Schizosaccharomyces pombe Uncharacterized oxidoreductase C215.11c (SPBC215.11c) [O94315]

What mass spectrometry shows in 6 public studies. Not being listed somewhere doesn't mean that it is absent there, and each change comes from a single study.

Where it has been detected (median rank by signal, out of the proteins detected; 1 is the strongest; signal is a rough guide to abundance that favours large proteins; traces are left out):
* cultured cells | no. 590 of 1800 (4 studies, 240 to 1400)

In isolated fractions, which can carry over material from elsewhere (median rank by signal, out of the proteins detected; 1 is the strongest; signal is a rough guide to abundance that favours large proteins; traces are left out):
* cultured cells, culture medium | no. 570 of 2800 (1 study)

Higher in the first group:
* phosphate-free medium for 4 h vs before starvation, in Schizosaccharomyces pombe whole-cell lysates: 2.7-fold
* phosphate-free medium for 8 h vs before starvation, in Schizosaccharomyces pombe whole-cell lysates: 4.7-fold
* phosphate-free medium for 12 h vs before starvation, in Schizosaccharomyces pombe whole-cell lysates: 5-fold
* phosphate-free medium for 24 h vs before starvation, in Schizosaccharomyces pombe whole-cell lysates: 5-fold
* phosphate starvation for 12 h vs phosphate-replete medium, in culture medium of Schizosaccharomyces pombe cells grown in defined synthetic medium for 12 h: 4.1-fold (n=3)